Caenorhabditis elegans die-1, Dorsal Intercalation and Elongation defect

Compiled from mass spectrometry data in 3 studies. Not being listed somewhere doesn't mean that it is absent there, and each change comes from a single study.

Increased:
• whole Caenorhabditis elegans worms; ufd-3 mutant vs wild type: 2.4-fold (n=3)
• whole adult C. elegans worms; day 5 vs day 1 of adulthood, wild type: 4.2-fold (n=4)
• 1-day-old adult Caenorhabditis elegans sek-1 mutant worms; cisplatin (300 ug/ml, 6 h) vs untreated, in sek-1 mutants: 1.4-fold (n=4)